Mitogen-activated protein kinase kinase kinase 1 (Map3k1), Mus musculus

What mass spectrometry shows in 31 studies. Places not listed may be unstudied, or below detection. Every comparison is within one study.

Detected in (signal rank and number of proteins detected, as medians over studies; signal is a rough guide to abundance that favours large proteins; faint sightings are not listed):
* cortical GFP-negative cells | no. 290 of 4700 (1 study)
* activated T cells | no. 860 of 2300 (1 study)
* Th17 cells | no. 2100 of 6000 (1 study)
* Th2 cells | no. 3200 of 7200 (2 studies)
* B cells | no. 3400 of 6800 (2 studies, 3200 to 3600)
* cytotoxic T cells | no. 3500 of 6800 (2 studies, 2700 to 4200)
* IMG microglial cells | no. 4300 of 8300 (1 study)
* spinal cord macrophages | no. 4400 of 8400 (1 study)
* blood progenitor cells | no. 4600 of 8300 (1 study)
* ML-1 cells | no. 4400 of 7000 (1 study)
* CD8+ T cells | no. 5000 of 7900 (1 study)
* bone marrow-derived macrophages | no. 5000 of 7800 (1 study)
* T cells | no. 5100 of 7400 (1 study)
* BV-2 cells | no. 5600 of 8100 (1 study)

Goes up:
* CD3/CD28 stimulation for 48 h vs not stimulated, Foxk1 knockout, in CD8+ T cells from wild-type mice: 1.6-fold (n=4)
* NMDA-induced chemical LTD vs untreated, in primary cortical neurons cultured from E16.5 C57BL/6 mouse embryos: 1.4-fold (n=4)
* Slc6a6 (TauT) knockout vs wild type, in Lin-negative leukemia stem cells sorted from spleens of leukemic mice: 1.9-fold (n=5)
* CDAHFD vs regular chow, in liver of mice: 1.5-fold (n=6)
* CpG vs mock, in MutuDC dendritic cell line from mouse: 1.9-fold (n=3)
* cerulein-induced acute pancreatitis vs sham, in pancreas of mice: 1.6-fold (n=6)

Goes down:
* activated vs naive, in primary B cells from mouse lymph nodes: 3.2-fold (n=3)
* anti-CD40 (40 h) vs naive, in B cells purified from lymph nodes of adult C57BL/6 mice: 1.7-fold (n=3)
* anti-IgM + anti-CD40 (40 h) vs naive, in B cells purified from lymph nodes of adult C57BL/6 mice: 1.6-fold (n=3)
* CD3/CD28 activation for 24 h vs non-stimulated, empty vector, in primary CD4+ T cells from mice transduced with an empty vector: 1.6-fold (n=4)
* 6-AN/Cys@ZIF-8 (24 h) vs untreated, in mouse Hepa1-6 hepatoma cells: 1.5-fold (n=4)

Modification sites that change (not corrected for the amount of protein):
* S142 phosphorylation (P53349): dexamethasone vs untreated, both insulin-stimulated, in mouse 3T3-L1 adipocytes differentiated in culture: 1.7-fold lower (n=4)
* S142 phosphorylation (P53349): dexamethasone vs untreated, both unstimulated, in mouse 3T3-L1 adipocytes differentiated in culture: 2.3-fold lower (n=4)
* S142 phosphorylation (P53349): JAK2 V617F vs wild-type JAK2, both untreated, in mouse Ba/F3 pro-B cells expressing JAK2: quantified only in V617F untreated (n=4)
* S142 phosphorylation (P53349): Ybx1 shRNA knockdown vs non-targeting shRNA, in mouse Ba/F3 pro-B cells expressing JAK2 V617F: 1.9-fold lower (n=4)
* S142 phosphorylation (P53349): quizartinib (24 h) vs untreated, in mouse Ba/F3 cells expressing FLT3-ITD with the insertion in the juxtamembrane domain: 1.6-fold lower (n=4)
* S150 and/or S155 phosphorylation (P53349): insulin (100 nM, 10 min) vs no insulin, in control cells, in mouse 3T3-L1 adipocytes differentiated in culture: 4.1-fold higher (n=6)
* S150 and/or S155 phosphorylation (P53349): insulin (100 nM, 10 min) vs no insulin, in TNF-treated cells, in mouse 3T3-L1 adipocytes differentiated in culture: 2.8-fold higher (n=4)
* S150 and/or S155 phosphorylation (P53349): insulin (100 nM, 10 min) vs no insulin, in MPQ-treated cells, in mouse 3T3-L1 adipocytes differentiated in culture: 10-fold higher (n=4)
* S150 and/or S155 phosphorylation (P53349): antimycin A vs untreated, both insulin-stimulated, in mouse 3T3-L1 adipocytes differentiated in culture: 2.6-fold lower (n=4)
* S261 phosphorylation (P53349): JAK2 V617F vs wild-type JAK2, both untreated, in mouse Ba/F3 pro-B cells expressing JAK2: 3.7-fold lower (n=4)
* S261 phosphorylation (P53349): 32 °C vs 37 °C, both in 350 mOsm/l medium, in quiescent primary lung fibroblasts from mice, grown to confluence in culture: 1.6-fold lower (n=2)
* S517 phosphorylation (P53349): insulin (100 nM, 10 min) vs no insulin, in control cells, in mouse 3T3-L1 adipocytes differentiated in culture: 2.5-fold higher (n=6)
* S517 phosphorylation (P53349): chronic insulin vs untreated, both insulin-stimulated, in mouse 3T3-L1 adipocytes differentiated in culture: 4.5-fold lower (n=4)
* S517 phosphorylation (P53349): dexamethasone vs untreated, both insulin-stimulated, in mouse 3T3-L1 adipocytes differentiated in culture: 2.8-fold lower (n=4)
* S518 phosphorylation (P53349): BCNU and auranofin (2 h) vs untreated, both stimulated with insulin, in 3T3-L1 adipocytes differentiated in culture from fibroblasts: 1.7-fold higher (n=4)
* S518 phosphorylation (P53349): insulin stimulation vs no insulin, both untreated, in 3T3-L1 adipocytes differentiated in culture from fibroblasts: quantified only in control insulin (n=4)
* S518 phosphorylation (P53349): insulin (100 nM, 10 min) vs no insulin, in control cells, in mouse 3T3-L1 adipocytes differentiated in culture: 2.3-fold higher (n=6)
* S518 phosphorylation (P53349): insulin (100 nM, 10 min) vs no insulin, in MPQ-treated cells, in mouse 3T3-L1 adipocytes differentiated in culture: 2.1-fold higher (n=4)
* S518 phosphorylation (P53349): dexamethasone vs untreated, both insulin-stimulated, in mouse 3T3-L1 adipocytes differentiated in culture: 2.9-fold lower (n=4)
* S518 phosphorylation (P53349): antimycin A vs untreated, both insulin-stimulated, in mouse 3T3-L1 adipocytes differentiated in culture: 1.6-fold lower (n=4)
* S518 phosphorylation (P53349): JAK2 V617F vs wild-type JAK2, both untreated, in mouse Ba/F3 pro-B cells expressing JAK2: 1.9-fold higher (n=4)
* S518 phosphorylation (P53349): quizartinib (24 h) vs untreated, in mouse Ba/F3 cells expressing FLT3-ITD with the insertion in the juxtamembrane domain: 3-fold lower (n=4)
* S915 phosphorylation (P53349): dexamethasone vs untreated, both insulin-stimulated, in mouse 3T3-L1 adipocytes differentiated in culture: 1.7-fold lower (n=4)
* S915 phosphorylation (P53349): dexamethasone vs untreated, both unstimulated, in mouse 3T3-L1 adipocytes differentiated in culture: 2.1-fold lower (n=4)
* S915 phosphorylation (P53349): quizartinib (24 h) vs untreated, in mouse Ba/F3 cells expressing FLT3-ITD with the insertion in the juxtamembrane domain: 1.8-fold lower (n=4)
* S916 phosphorylation (P53349): 4OHT induction of cRAF-ErT2 (2 h) vs non-induced, both with DMSO, in Erk1-knockout, Erk2-null mouse embryonic stem cells expressing analogue-sensitive Erk2 Q103A and inducible cRAF-ErT2: 1.4-fold lower (n=3)
* S999 phosphorylation (P53349): dexamethasone vs untreated, both unstimulated, in mouse 3T3-L1 adipocytes differentiated in culture: 3-fold lower (n=4)
* S999 phosphorylation (P53349): EPO vs untreated, wild-type JAK2, in mouse Ba/F3 pro-B cells expressing JAK2: 1.8-fold lower (n=4)
* S999 phosphorylation (P53349): ruxolitinib and EPO vs EPO alone, wild-type JAK2, in mouse Ba/F3 pro-B cells expressing JAK2: 1.8-fold higher (n=4)
* S999 phosphorylation (P53349): quizartinib (24 h) vs untreated, in mouse Ba/F3 cells expressing FLT3-ITD with the insertion in the juxtamembrane domain: 2.1-fold lower (n=4)